# Saccharomyces cerevisiae Transcriptional activator POG1 (POG1)

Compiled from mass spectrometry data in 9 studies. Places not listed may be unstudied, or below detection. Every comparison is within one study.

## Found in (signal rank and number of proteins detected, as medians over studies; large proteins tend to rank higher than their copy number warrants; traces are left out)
  cultured cells	rank 2200 of 3400 (4 studies, 1700 to 2900)

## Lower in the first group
  Sam37 S194E,S199E,T201E phosphomimetic mutant vs wild type, both at 37 °C — mitochondria isolated from Saccharomyces cerevisiae YPH499 cells — 1.6× (n=4)

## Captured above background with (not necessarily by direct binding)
  EWS::FLI1-expressing cells vs empty plasmid cells, anti-EWSR1 pull-down — anti-EWSR1 immunoprecipitates from Saccharomyces cerevisiae cells — 10× (n=3)

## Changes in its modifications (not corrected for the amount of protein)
  S152 phosphorylation (P40473): heat shock vs exponential growth, both untreated — Saccharomyces cerevisiae cells grown in SD medium — 1.9× lower (n=3)
  S152 phosphorylation (P40473): starvation vs exponential growth — Saccharomyces cerevisiae BY4741 cells — 1.6× lower (n=2)
  S164 phosphorylation (P40473): nitrogen starvation vs exponential growth, wild type — Saccharomyces cerevisiae wild-type cells grown in synthetic dextrose complete medium — 2.5× lower (n=6)
  S168 phosphorylation (P40473): nitrogen starvation vs exponential growth, wild type — Saccharomyces cerevisiae wild-type cells grown in synthetic dextrose complete medium — 1.6× lower (n=6)
  S168 phosphorylation (P40473): starvation vs exponential growth — Saccharomyces cerevisiae BY4741 cells — 2.9× lower (n=2)
  S312 phosphorylation (P40473): nitrogen starvation vs exponential growth, wild type — Saccharomyces cerevisiae wild-type cells grown in synthetic dextrose complete medium — 1.8× higher (n=6)
  S314 phosphorylation (P40473): heat shock vs exponential growth, both untreated — Saccharomyces cerevisiae cells grown in SD medium — quantified only in exponential untreated (n=3)
  S314 phosphorylation (P40473): starvation vs exponential growth — Saccharomyces cerevisiae BY4741 cells — 2.2× higher (n=2)
  T344 phosphorylation (P40473): 8 days of starvation vs exponential growth, both untreated — Saccharomyces cerevisiae cells grown in SD medium — quantified only in day 8 untreated (n=3)
  T344 phosphorylation (P40473): nitrogen starvation vs exponential growth, wild type — Saccharomyces cerevisiae wild-type cells grown in synthetic dextrose complete medium — 2.9× lower (n=6)
  T344 phosphorylation (P40473): starvation vs exponential growth — Saccharomyces cerevisiae BY4741 cells — 2.4× higher (n=2)